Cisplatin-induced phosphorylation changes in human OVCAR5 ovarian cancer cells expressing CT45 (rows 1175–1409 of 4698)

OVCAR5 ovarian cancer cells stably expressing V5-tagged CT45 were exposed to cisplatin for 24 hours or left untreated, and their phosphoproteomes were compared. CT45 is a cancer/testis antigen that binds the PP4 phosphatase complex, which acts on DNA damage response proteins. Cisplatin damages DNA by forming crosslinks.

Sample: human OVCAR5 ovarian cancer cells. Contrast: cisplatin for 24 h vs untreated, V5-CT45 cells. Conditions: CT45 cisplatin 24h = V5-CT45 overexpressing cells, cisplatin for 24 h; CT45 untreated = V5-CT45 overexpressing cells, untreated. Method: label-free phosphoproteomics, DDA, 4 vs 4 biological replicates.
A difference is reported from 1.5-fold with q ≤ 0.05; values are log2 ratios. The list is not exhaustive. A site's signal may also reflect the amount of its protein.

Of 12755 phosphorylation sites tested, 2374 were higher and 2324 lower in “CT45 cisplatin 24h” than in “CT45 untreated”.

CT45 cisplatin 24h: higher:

| Symbol | Residue | Accession | Description | Log2 ratio | Consistent replicates | q |
| --- | --- | --- | --- | --- | --- | --- |
| LYAR | S276 | Q9NX58 | Cell growth-regulating nucleolar protein | +2.0 | 2/2 | 0.003 |
| SLC4A1AP | S658 | Q9BWU0 | Kanadaptin | +2.0 | 4/4 | 0.004 |
| SIPA1L1 | S1565 | O43166 | Signal-induced proliferation-associated 1-like protein 1 | +2.0 | 4/4 | 0.01 |
| ZNF217 | S445 | O75362 | Zinc finger protein 217 | +2.0 | 4/4 | 0.008 |
| CAVIN2 | S35 | O95810 | Caveolae-associated protein 2 | +2.0 | 4/4 | 0.007 |
| STK10 | S454 | O94804 | Serine/threonine-protein kinase 10 | +2.0 | 4/4 | 0.006 |
| MDC1 | T378 | Q14676 | Mediator of DNA damage checkpoint protein 1 | +2.0 | 4/4 | 0.04 |
| MGA | T1416 | Q8IWI9 | MAX gene-associated protein | +2.0 | 4/4 | 0.04 |
| CEP97 | S763 | Q8IW35 | Centrosomal protein of 97 kDa | +2.0 | 3/3 | 0.01 |
| ATP7A | S1435 | Q04656 | Copper-transporting ATPase 1 | +2.0 | 3/3 | 0.04 |
| FNBP4 | S427 | Q8N3X1 | Formin-binding protein 4 | +2.0 | 3/3 | 0.006 |
| CARMIL1 | S1291 | Q5VZK9 | F-actin-uncapping protein LRRC16A | +2.0 | 4/4 | 0.003 |
| CENPF | S1726 | P49454 | Centromere protein F | +2.0 | 4/4 | 0.004 |
| NDRG2 | T330 | Q9UN36 | Protein NDRG2 | +2.0 | 4/4 | 0.006 |
| ACIN1 | S898 | Q9UKV3 | Apoptotic chromatin condensation inducer in the nucleus | +2.0 | 4/4 | 0.006 |
| CTNND1 | T869 | O60716 | Catenin delta-1 | +2.0 | 4/4 | 0.002 |
| PKP2 | S154 | Q99959 | Plakophilin-2 | +2.0 | 4/4 | 0.002 |
| MAST4 | S1377 | O15021 | Microtubule-associated serine/threonine-protein kinase 4 | +2.0 | 2/2 | 0.01 |
| TNFAIP2 | S2 | Q03169 | Tumor necrosis factor alpha-induced protein 2 | +2.0 | 3/3 | 0.008 |
| TRA2A | T24 | Q13595 | Transformer-2 protein homolog alpha | +2.0 | 2/2 | 0.007 |
| PLXNA1 | S1635 | Q9UIW2 | Plexin-A1 | +2.0 | 4/4 | 0.002 |
| L3MBTL2 | T76 | Q969R5 | Lethal(3)malignant brain tumor-like protein 2 | +2.0 | 4/4 | 0.02 |
| GLCCI1 | T350 | Q86VQ1 | Glucocorticoid-induced transcript 1 protein | +2.0 | 4/4 | 0.003 |
| SIPA1L3 | S100 | O60292 | Signal-induced proliferation-associated 1-like protein 3 | +2.0 | 4/4 | 0.003 |
| SETX | S950 | Q7Z333 | Probable helicase senataxin | +2.0 | 4/4 | 0.01 |
| CANX | S554 | P27824 | Calnexin | +2.0 | 4/4 | 0.02 |
| GBF1 | S1781 | Q92538 | Golgi-specific brefeldin A-resistance guanine nucleotide exchange factor 1 | +2.0 | 4/4 | 0.05 |
| PCF11 | S368 | O94913 | Pre-mRNA cleavage complex 2 protein Pcf11 | +2.0 | 2/2 | 0.004 |
| LARP1B | S60 | Q659C4 | La-related protein 1B | +2.0 | 4/4 | 0.002 |
| AFDN | S561 and/or S564 | P55196 | Afadin | +2.0 | 4/4 | 0.007 |
| ARHGEF2 | S956 and/or S960 | Q92974 | Rho guanine nucleotide exchange factor 2 | +2.0 | 3/3 | 0.02 |
| RRP8 | S62 and/or S64 | O43159 | Ribosomal RNA-processing protein 8 | +2.0 | 4/4 | 0.004 |
| EPB41L1 | T550 | Q9H4G0 | Band 4.1-like protein 1 | +2.0 | 4/4 | 0.02 |
| UBE2O | S431 | Q9C0C9 | (E3-independent) E2 ubiquitin-conjugating enzyme | +2.0 | 4/4 | 0.01 |
| ZNF446 | S146 | Q9NWS9 | Zinc finger protein 446 | +2.0 | 4/4 | 0.007 |
| UTP14A | S405 | Q9BVJ6 | U3 small nucleolar RNA-associated protein 14 homolog A | +2.0 | 4/4 | 0.02 |
| CHD3 | S1549 | Q12873 | Chromodomain-helicase-DNA-binding protein 3 | +2.0 | 4/4 | 0.02 |
| SAP30BP | S18 | Q9UHR5 | SAP30-binding protein | +2.0 | 4/4 | 0.02 |
| STK10 | S455 | O94804 | Serine/threonine-protein kinase 10 | +2.0 | 4/4 | 0.03 |
| MYBBP1A | S1293 | Q9BQG0 | Myb-binding protein 1A | +2.0 | 4/4 | 0.005 |
| CENPF | S3083 | P49454 | Centromere protein F | +2.0 | 3/3 | 0.02 |
| BAIAP2L1 | T257 | Q9UHR4 | BAR/IMD domain-containing adapter protein 2-like 1 | +2.0 | 4/4 | 0.003 |
| BAIAP2L1 | S261 | Q9UHR4 | BAR/IMD domain-containing adapter protein 2-like 1 | +2.0 | 4/4 | 0.003 |
| SNRNP27 | S63 | Q8WVK2 | U4/U6.U5 small nuclear ribonucleoprotein 27 kDa protein | +2.0 | 4/4 | 0.02 |
| SNRNP27 | S61 | Q8WVK2 | U4/U6.U5 small nuclear ribonucleoprotein 27 kDa protein | +2.0 | 4/4 | 0.02 |
| PHLDB1 | S578 | Q86UU1 | Pleckstrin homology-like domain family B member 1 | +2.0 | 4/4 | 0.004 |
| RBM10 | S801 | A0A0A0MR66 | RNA-binding protein 10 | +2.0 | 4/4 | 0.007 |
| ZFC3H1 | S1303 | O60293 | Zinc finger C3H1 domain-containing protein | +2.0 | 4/4 | 0.01 |
| ABL2 | S820 | P42684 | Tyrosine-protein kinase ABL2 | +2.0 | 3/3 | 0.005 |
| NUCKS1 | S214 | Q9H1E3 | Nuclear ubiquitous casein and cyclin-dependent kinase substrate 1 | +2.0 | 4/4 | 0.006 |
| SMARCAD1 | S34 | Q9H4L7 | SWI/SNF-related matrix-associated actin-dependent regulator of chromatin subfamily A containing DEAD/H box 1 | +2.0 | 4/4 | 0.003 |
| FOXC1 | S235 and/or S241 | Q12948 | Forkhead box protein C1 | +2.0 | 4/4 | 0.006 |
| OSBPL5 | T64 | Q9H0X9 | Oxysterol-binding protein-related protein 5 | +2.0 | 4/4 | 0.004 |
| HSPA4 | S828 | P34932 | Heat shock 70 kDa protein 4 | +2.0 | 3/3 | 0.01 |
| DLG1 | T683 | Q12959 | Disks large homolog 1 | +2.0 | 4/4 | 0.004 |
| TANC1 | S63 | Q9C0D5 | Protein TANC1 | +2.0 | 4/4 | 0.005 |
| FZD3 | S583 and/or S584 | Q9NPG1 | Frizzled-3 | +2.0 | 4/4 | 0.004 |
| MYO18A | T79 | Q92614 | Unconventional myosin-XVIIIa | +2.0 | 2/2 | 0.008 |
| CHD9 | S1468 | Q3L8U1 | Chromodomain-helicase-DNA-binding protein 9 | +2.0 | 4/4 | 0.04 |
| RBM10 | S803 | A0A0A0MR66 | RNA-binding protein 10 | +2.0 | 4/4 | 0.006 |
| GTSE1 | S594 | Q9NYZ3 | G2 and S phase-expressed protein 1 | +2.0 | 4/4 | 0.01 |
| TCF7L2 | S177 | Q9NQB0 | Transcription factor 7-like 2 | +2.0 | 3/3 | 0.006 |
| UTP14A | S407 | Q9BVJ6 | U3 small nucleolar RNA-associated protein 14 homolog A | +2.0 | 4/4 | 0.03 |
| SGTA | S305 | O43765 | Small glutamine-rich tetratricopeptide repeat-containing protein alpha | +2.0 | 4/4 | 0.003 |
| EML4 | S144 | Q9HC35 | Echinoderm microtubule-associated protein-like 4 | +1.9 | 4/4 | 0.006 |
| DIDO1 | S809 | Q9BTC0 | Death-inducer obliterator 1 | +1.9 | 3/3 | 0.02 |
| MDC1 | T331 | Q14676 | Mediator of DNA damage checkpoint protein 1 | +1.9 | 4/4 | 0.003 |
| CDCA3 | S199 | Q99618 | Cell division cycle-associated protein 3 | +1.9 | 4/4 | 0.002 |
| IRS1 | S270 | P35568 | Insulin receptor substrate 1 | +1.9 | 4/4 | 0.01 |
| KHDC4 | S571 | Q7Z7F0 | KH homology domain-containing protein 4 | +1.9 | 3/3 | 0.01 |
| PALB2 | S64 | Q86YC2 | Partner and localizer of BRCA2 | +1.9 | 2/2 | 0.006 |
| MACC1 | S115 | Q6ZN28 | Metastasis-associated in colon cancer protein 1 | +1.9 | 4/4 | 0.003 |
| ZC3HC1 | S58 | Q86WB0 | Zinc finger C3HC-type protein 1 | +1.9 | 3/3 | 0.005 |
| SPAG9 | S730 | O60271 | C-Jun-amino-terminal kinase-interacting protein 4 | +1.9 | 4/4 | 0.004 |
| UBR4 | S2895 | Q5T4S7 | E3 ubiquitin-protein ligase UBR4 | +1.9 | 4/4 | 0.05 |
| SRSF5 | S253 | Q13243 | Serine/arginine-rich splicing factor 5 | +1.9 | 4/4 | 0.003 |
| PKP4 | S512 | Q99569 | Plakophilin-4 | +1.9 | 4/4 | 0.004 |
| AAK1 | S670 | Q2M2I8 | AP2-associated protein kinase 1 | +1.9 | 4/4 | 0.003 |
| PKP3 | S283 | Q9Y446 | Plakophilin-3 | +1.9 | 4/4 | 0.006 |
| C2CD5 | S281 | Q86YS7 | C2 domain-containing protein 5 | +1.9 | 4/4 | 0.003 |
| ERCC6L2 | T500 and/or S502 | Q5T890 | DNA excision repair protein ERCC-6-like 2 | +1.9 | 3/3 | 0.02 |
| CAP1 | S308 | Q01518 | Adenylyl cyclase-associated protein 1 | +1.9 | 4/4 | 0.002 |
| EML4 | T899 | Q9HC35 | Echinoderm microtubule-associated protein-like 4 | +1.9 | 4/4 | 0.007 |
| SUPT16H | S986 | Q9Y5B9 | FACT complex subunit SPT16 | +1.9 | 3/3 | 0.04 |
| PRRC2C | S2686 | Q9Y520 | Protein PRRC2C | +1.9 | 3/3 | 0.006 |
| SIPA1L1 | S1650 | O43166 | Signal-induced proliferation-associated 1-like protein 1 | +1.9 | 3/3 | 0.04 |
| TLK2 | S44 | Q86UE8 | Serine/threonine-protein kinase tousled-like 2 | +1.9 | 4/4 | 0.04 |
| LARP7 | S299 | Q4G0J3 | La-related protein 7 | +1.9 | 4/4 | 0.004 |
| ZNF768 | S144 | Q9H5H4 | Zinc finger protein 768 | +1.9 | 4/4 | 0.009 |
| MKI67 | T1869 | P46013 | Proliferation marker protein Ki-67 | +1.9 | 4/4 | 0.002 |
| NHSL3 | S522 | Q9P206 | NHS-like protein 3 | +1.9 | 3/3 | 0.007 |
| TP53BP1 | S1430 | Q12888 | TP53-binding protein 1 | +1.9 | 4/4 | 0.05 |
| RIF1 | S1552 | Q5UIP0 | Telomere-associated protein RIF1 | +1.9 | 4/4 | 0.03 |
| MADD | S820 | Q8WXG6 | MAP kinase-activating death domain protein | +1.9 | 4/4 | 0.002 |
| C7orf25 | S210 | Q9BPX7 | UPF0415 protein C7orf25 | +1.9 | 3/3 | 0.04 |

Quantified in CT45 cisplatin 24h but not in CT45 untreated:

| Symbol | Residue | Accession | Description | Replicates detected |
| --- | --- | --- | --- | --- |
| EPB41L1 | S466 | Q9H4G0 | Band 4.1-like protein 1 | 4/4 |
| ZSCAN5A | S295 | Q9BUG6 | Zinc finger and SCAN domain-containing protein 5A | 4/4 |
| ABRAXAS1 | T390 | Q6UWZ7 | BRCA1-A complex subunit Abraxas 1 | 4/4 |
| TP53BP1 | T1638 | Q12888 | TP53-binding protein 1 | 4/4 |
| RB1CC1 | S644 | Q8TDY2 | RB1-inducible coiled-coil protein 1 | 4/4 |
| YTHDC2 | S1263 | Q9H6S0 | 3'-5' RNA helicase YTHDC2 | 4/4 |
| GKAP1 | S23 | Q5VSY0 | G kinase-anchoring protein 1 | 4/4 |
| NDC1 | T440 and/or S445 and/or T449 | Q9BTX1 | Nucleoporin NDC1 | 4/4 |
| CCDC9 | S376 | Q9Y3X0 | Coiled-coil domain-containing protein 9 | 4/4 |
| ELOA | S123 | Q14241 | Elongin-A | 4/4 |
| SLC16A1 | S483 | P53985 | Monocarboxylate transporter 1 | 4/4 |
| PALM | T145 | O75781 | Paralemmin-1 | 4/4 |
| OFD1 | S735 | O75665 | Centriole and centriolar satellite protein OFD1 | 4/4 |
| ARHGAP32 | S613 | A7KAX9 | Rho GTPase-activating protein 32 | 4/4 |
| NKTR | S887 | P30414 | NK-tumor recognition protein | 4/4 |
| PI4K2A | S468 | Q9BTU6 | Phosphatidylinositol 4-kinase type 2-alpha | 4/4 |
| CRACDL | S692 | Q6NV74 | CRACD-like protein | 4/4 |
| MBD4 | S321 | O95243 | Methyl-CpG-binding domain protein 4 | 4/4 |
| SRRT | S579 | Q9BXP5 | Serrate RNA effector molecule homolog | 4/4 |
| CYLD | S418 and/or S422 | Q9NQC7 | Ubiquitin carboxyl-terminal hydrolase CYLD | 4/4 |
| RPL31 | S98 | P62899 | Large ribosomal subunit protein eL31 | 4/4 |
| CHD8 | S2223 | Q9HCK8 | Chromodomain-helicase-DNA-binding protein 8 | 4/4 |
| RING1 | S212 | Q06587 | E3 ubiquitin-protein ligase RING1 | 4/4 |
| ACBD5 | S262 | Q5T8D3 | Acyl-CoA-binding domain-containing protein 5 | 4/4 |
| CAST | S366 | P20810 | Calpastatin | 4/4 |
| TICRR | S810 and/or S813 | Q7Z2Z1 | Treslin | 4/4 |
| USP32 | S1394 | Q8NFA0 | Ubiquitin carboxyl-terminal hydrolase 32 | 4/4 |
| PHF2 | S899 | O75151 | Lysine-specific demethylase PHF2 | 4/4 |
| TFE3 | S568 | P19532 | Transcription factor E3 | 4/4 |
| C11orf68 | S53 | Q9H3H3 | UPF0696 protein C11orf68 | 4/4 |
| BCORL1 | S1050 | A0A075B6Q3 | BCL-6 corepressor-like protein 1 | 4/4 |
| HORMAD2 | S296 | Q8N7B1 | HORMA domain-containing protein 2 | 4/4 |
| REV1 | S1088 | Q9UBZ9 | DNA repair protein REV1 | 4/4 |
| RESF1 | S1208 | Q9HCM1 | Retroelement silencing factor 1 | 4/4 |
| RB1CC1 | S229 | Q8TDY2 | RB1-inducible coiled-coil protein 1 | 4/4 |
| TPX2 | S654 | Q9ULW0 | Targeting protein for Xklp2 | 4/4 |
| KIF20A | S867 | O95235 | Kinesin-like protein KIF20A | 4/4 |
| CHD3 | S88 | Q12873 | Chromodomain-helicase-DNA-binding protein 3 | 4/4 |
| INTS1 | S307 | Q8N201 | Integrator complex subunit 1 | 4/4 |
| ANKRD11 | S1389 | Q6UB99 | Ankyrin repeat domain-containing protein 11 | 4/4 |
| FLYWCH1 | S503 | Q4VC44 | FLYWCH-type zinc finger-containing protein 1 | 4/4 |
| HUWE1 | S3797 | Q7Z6Z7 | E3 ubiquitin-protein ligase HUWE1 | 4/4 |
| USP24 | S84 | Q9UPU5 | Ubiquitin carboxyl-terminal hydrolase 24 | 4/4 |
| NUP133 | S41 | Q8WUM0 | Nuclear pore complex protein Nup133 | 4/4 |
| CASP4 | S83 | P49662 | Caspase-4 | 4/4 |

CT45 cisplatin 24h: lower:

| Gene name | Residue | Accession | Name | Log2 ratio | Consistent replicates | q |
| --- | --- | --- | --- | --- | --- | --- |
| ZNF106 | S893 | Q9H2Y7 | Zinc finger protein 106 | -1.7 | 4/4 | 0.003 |
| GIGYF1 | S230 | O75420 | GRB10-interacting GYF protein 1 | -1.7 | 4/4 | 0.01 |
| SMPD4 | S169 | Q9NXE4 | Sphingomyelin phosphodiesterase 4 | -1.7 | 2/2 | 0.02 |
| CDC42EP1 | S121 | Q00587 | Cdc42 effector protein 1 | -1.7 | 4/4 | 0.003 |
| FLNC | S2624 | Q14315 | Filamin-C | -1.7 | 4/4 | 0.007 |
| MAP3K20 | S648 | Q9NYL2 | Mitogen-activated protein kinase kinase kinase 20 | -1.7 | 2/2 | 0.03 |
| LMO7 | T1048 | Q8WWI1 | LIM domain only protein 7 | -1.7 | 4/4 | 0.002 |
| MTFR1 | S119 | Q15390 | Mitochondrial fission regulator 1 | -1.7 | 2/2 | 0.01 |
| TAX1BP1 | S3 | Q86VP1 | Tax1-binding protein 1 | -1.7 | 3/3 | 0.01 |
| AHNAK | S2580 | Q09666 | Neuroblast differentiation-associated protein AHNAK | -1.7 | 2/2 | 0.03 |
| TAB2 | S527 | Q9NYJ8 | TGF-beta-activated kinase 1 and MAP3K7-binding protein 2 | -1.7 | 2/2 | 0.02 |
| BYSL | S170 | Q13895 | Bystin | -1.7 | 3/3 | 0.006 |
| LIG3 | S227 | P49916 | DNA ligase 3 | -1.7 | 3/3 | 0.006 |
| EHBP1L1 | S1273 | Q8N3D4 | EH domain-binding protein 1-like protein 1 | -1.7 | 4/4 | 0.003 |
| PNPLA2 | S428 | Q96AD5 | Patatin-like phospholipase domain-containing protein 2 | -1.7 | 3/3 | 0.003 |
| NFKB2 | S23 | Q00653 | Nuclear factor NF-kappa-B p100 subunit | -1.7 | 2/2 | 0.007 |
| JCAD | S1044 | Q9P266 | Junctional cadherin 5-associated protein | -1.7 | 4/4 | 0.002 |
| PHRF1 | S101 | Q9P1Y6 | PHD and RING finger domain-containing protein 1 | -1.7 | 2/2 | 0.01 |
| RANBP2 | S1456 | P49792 | E3 SUMO-protein ligase RanBP2 | -1.7 | 3/3 | 0.02 |
| CAMKK1 | S458 | Q8N5S9 | Calcium/calmodulin-dependent protein kinase kinase 1 | -1.7 | 4/4 | 0.002 |
| ANXA2 | S12 | P07355 | Annexin A2 | -1.7 | 4/4 | 0.003 |
| KIF3A | S687 | Q9Y496 | Kinesin-like protein KIF3A | -1.7 | 4/4 | 0.003 |
| VAPA | S153 | Q9P0L0 | Vesicle-associated membrane protein-associated protein A | -1.7 | 4/4 | 0.002 |
| EGFR | T693 | P00533 | Epidermal growth factor receptor | -1.7 | 4/4 | 0.01 |
| PLEC | S4675 | Q15149 | Plectin | -1.7 | 3/3 | 0.006 |
| NUFIP2 | S652 | Q7Z417 | FMR1-interacting protein NUFIP2 | -1.7 | 4/4 | 0.003 |
| VPS13B | S1815 | Q7Z7G8 | Intermembrane lipid transfer protein VPS13B | -1.6 | 3/3 | 0.006 |
| SRFBP1 | S264 | Q8NEF9 | Serum response factor-binding protein 1 | -1.6 | 4/4 | 0.002 |
| CAP1 | S34 | Q01518 | Adenylyl cyclase-associated protein 1 | -1.6 | 4/4 | 0.003 |
| PLEC | S1732 | Q15149 | Plectin | -1.6 | 4/4 | 0.008 |
| DTX3L | S539 | Q8TDB6 | E3 ubiquitin-protein ligase DTX3L | -1.6 | 4/4 | 0.002 |
| ARHGEF26 | S332 | Q96DR7 | Rho guanine nucleotide exchange factor 26 | -1.6 | 3/3 | 0.009 |
| KLC4 | S460 | Q9NSK0 | Kinesin light chain 4 | -1.6 | 2/2 | 0.005 |
| EPB41L2 | S87 | O43491 | Band 4.1-like protein 2 | -1.6 | 3/3 | 0.007 |
| CFL1 | S24 | P23528 | Cofilin-1 | -1.6 | 2/2 | 0.01 |
| SLAIN2 | S63 | Q9P270 | SLAIN motif-containing protein 2 | -1.6 | 2/2 | 0.03 |
| FLNA | S2327 | P21333 | Filamin-A | -1.6 | 2/2 | 0.006 |
| SURF6 | S138 | O75683 | Surfeit locus protein 6 | -1.6 | 3/3 | 0.003 |
| TPR | S1185 | P12270 | Nucleoprotein TPR | -1.6 | 2/2 | 0.01 |
| SHTN1 | S506 | A0MZ66 | Shootin-1 | -1.6 | 3/3 | 0.01 |
| PSME3 | S24 | P61289 | Proteasome activator complex subunit 3 | -1.6 | 4/4 | 0.01 |
| TRMT1L | S612 | Q7Z2T5 | tRNA (guanine(27)-N(2))-dimethyltransferase | -1.6 | 4/4 | 0.008 |
| PPIG | S716 and/or S717 | Q13427 | Peptidyl-prolyl cis-trans isomerase G | -1.6 | 3/3 | 0.04 |
| DNMT1 | S394 | P26358 | DNA (cytosine-5)-methyltransferase 1 | -1.6 | 2/2 | 0.007 |
| SPEN | S1062 | Q96T58 | Msx2-interacting protein | -1.6 | 4/4 | 0.03 |
| HSPA8 | S362 | P11142 | Heat shock cognate 71 kDa protein | -1.6 | 3/3 | 0.004 |
| ZNF148 | S306 | Q9UQR1 | Zinc finger protein 148 | -1.6 | 4/4 | 0.04 |
| COG5 | S49 | Q9UP83 | Conserved oligomeric Golgi complex subunit 5 | -1.6 | 3/3 | 0.008 |
| BLTP3B | S935 | A0JNW5 | Bridge-like lipid transfer protein family member 3B | -1.6 | 2/2 | 0.02 |
| IRS2 | S577 | Q9Y4H2 | Insulin receptor substrate 2 | -1.6 | 3/3 | 0.003 |
| GNG12 | S26 | Q9UBI6 | Guanine nucleotide-binding protein G(I)/G(S)/G(O) subunit gamma-12 | -1.6 | 2/2 | 0.01 |
| RPS10 | S146 | P46783 | Small ribosomal subunit protein eS10 | -1.6 | 3/3 | 0.003 |
| LCOR | S249 | Q96JN0 | Ligand-dependent corepressor | -1.6 | 2/2 | 0.05 |
| DUSP6/DUSP9 | S331 | Q16828 | Dual specificity protein phosphatase 6 | -1.6 | 3/3 | 0.01 |
| ANAPC1 | S333 | Q9H1A4 | Anaphase-promoting complex subunit 1 | -1.6 | 2/2 | 0.01 |
| TEX2 | S732 | Q8IWB9 | Testis-expressed protein 2 | -1.6 | 4/4 | 0.003 |
| SLIRP | S15 | Q9GZT3 | SRA stem-loop-interacting RNA-binding protein, mitochondrial | -1.6 | 2/2 | 0.005 |
| CHAMP1 | S405 | Q96JM3 | Chromosome alignment-maintaining phosphoprotein 1 | -1.6 | 2/2 | 0.02 |
| SLC7A6OS | S308 | Q96CW6 | Probable RNA polymerase II nuclear localization protein SLC7A6OS | -1.6 | 4/4 | 0.002 |
| LUZP1 | S394 | Q86V48 | Leucine zipper protein 1 | -1.6 | 4/4 | 0.002 |
| EIF3C | S39 | Q99613 | Eukaryotic translation initiation factor 3 subunit C | -1.6 | 3/3 | 0.003 |
| SP1 | S7 | P08047 | Transcription factor Sp1 | -1.6 | 3/3 | 0.004 |
| TRIP12 | S100 | Q14669 | E3 ubiquitin-protein ligase TRIP12 | -1.6 | 3/3 | 0.005 |
| CAMSAP1 | S722 | Q5T5Y3 | Calmodulin-regulated spectrin-associated protein 1 | -1.6 | 2/2 | 0.004 |
| DOCK4 | S1700 | Q8N1I0 | Dedicator of cytokinesis protein 4 | -1.6 | 4/4 | 0.004 |
| GPAT3 | S68 | Q53EU6 | Glycerol-3-phosphate acyltransferase 3 | -1.6 | 4/4 | 0.003 |
| GPRC5A | S292 | Q8NFJ5 | Retinoic acid-induced protein 3 | -1.6 | 4/4 | 0.009 |
| PMF1-BGLAP | S127 | A0A087WT04 | PMF1-BGLAP readthrough | -1.6 | 4/4 | 0.004 |
| FLNC | S2233 | Q14315 | Filamin-C | -1.6 | 2/2 | 0.02 |
| WARS1 | S467 | P23381 | Tryptophan--tRNA ligase, cytoplasmic | -1.6 | 3/3 | 0.004 |
| DCBLD2 | S606 | Q96PD2 | Discoidin, CUB and LCCL domain-containing protein 2 | -1.6 | 4/4 | 0.004 |
| GART | S802 | P22102 | Trifunctional purine biosynthetic protein adenosine-3 | -1.6 | 2/2 | 0.02 |
| ZHX1 | S26 | Q9UKY1 | Zinc fingers and homeoboxes protein 1 | -1.6 | 2/2 | 0.01 |
| SLAIN2 | S391 | Q9P270 | SLAIN motif-containing protein 2 | -1.6 | 4/4 | 0.004 |
| SIK2 | S343 | Q9H0K1 | Serine/threonine-protein kinase SIK2 | -1.6 | 2/2 | 0.01 |
| GPRIN1 | S615 | Q7Z2K8 | G protein-regulated inducer of neurite outgrowth 1 | -1.6 | 4/4 | 0.01 |
| MPP7 | S409 | Q5T2T1 | MAGUK p55 subfamily member 7 | -1.6 | 2/2 | 0.02 |
| RSL1D1 | S443 | O76021 | Ribosomal L1 domain-containing protein 1 | -1.6 | 4/4 | 0.009 |
| DDX5 | S480 | P17844 | Probable ATP-dependent RNA helicase DDX5 | -1.6 | 4/4 | 0.003 |
| MIIP | S303 | Q5JXC2 | Migration and invasion-inhibitory protein | -1.6 | 4/4 | 0.002 |
| RANGAP1 | S24 | P46060 | Ran GTPase-activating protein 1 | -1.6 | 2/2 | 0.005 |
| R3HDM1 | S381 | Q15032 | R3H domain-containing protein 1 | -1.6 | 2/2 | 0.004 |
| CUL4A | S10 | Q13619 | Cullin-4A | -1.6 | 4/4 | 0.003 |
| ANXA2 | S26 | P07355 | Annexin A2 | -1.6 | 4/4 | 0.005 |
| YTHDC1 | S424 | Q96MU7 | YTH domain-containing protein 1 | -1.6 | 3/3 | 0.004 |
| USP1 | S313 | O94782 | Ubiquitin carboxyl-terminal hydrolase 1 | -1.6 | 4/4 | 0.005 |
| TNS1 | S1485 | Q9HBL0 | Tensin-1 | -1.6 | 3/3 | 0.004 |
| PRPF6 | S143 | O94906 | Pre-mRNA-processing factor 6 | -1.6 | 3/3 | 0.004 |
| TASOR | S1193 | Q9UK61 | Protein TASOR | -1.6 | 2/2 | 0.006 |
| PPIP5K1 | S1152 | Q6PFW1 | Inositol hexakisphosphate and diphosphoinositol-pentakisphosphate kinase 1 | -1.6 | 2/2 | 0.03 |
| SGO2 | S1032 | Q562F6 | Shugoshin 2 | -1.6 | 4/4 | 0.02 |
| SLC19A1 | S225 | P41440 | Reduced folate transporter | -1.6 | 4/4 | 0.003 |
| ERCC6 | S158 | E7EV46 | DNA excision repair protein ERCC-6 | -1.6 | 4/4 | 0.006 |
| USP42 | S936 | Q9H9J4 | Ubiquitin carboxyl-terminal hydrolase 42 | -1.6 | 3/3 | 0.003 |
| WDCP | S468 | Q9H6R7 | WD repeat and coiled-coil-containing protein | -1.6 | 4/4 | 0.002 |